## Laudanosine

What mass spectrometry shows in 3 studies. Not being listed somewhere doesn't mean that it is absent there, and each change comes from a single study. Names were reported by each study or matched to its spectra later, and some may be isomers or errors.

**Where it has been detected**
• seed (Papaver somniferum) [2 studies]
• clear cell renal cell carcinoma (Homo sapiens) [1 study]
• kidney (Homo sapiens) [1 study]